# Equus caballus Guanine nucleotide-binding protein G(i) subunit alpha-3 (GNAI3)

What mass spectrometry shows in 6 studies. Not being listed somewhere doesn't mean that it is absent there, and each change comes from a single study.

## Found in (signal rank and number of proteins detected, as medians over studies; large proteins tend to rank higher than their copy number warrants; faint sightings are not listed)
- superficial digital flexor tendon  no. 620 of 4600 (1 study)
- common digital extensor tendon  no. 720 of 3800 (1 study)
- deep digital flexor tendon  no. 740 of 3900 (1 study)
- endometrium  no. 1100 of 2000 (1 study)
- left atrium  no. 1500 of 2500 (1 study)
- myofibroblasts  no. 1800 of 3200 (1 study)
- articular cartilage  no. 1800 of 3000 (1 study)
- right atrium  no. 3200 of 4800 (1 study)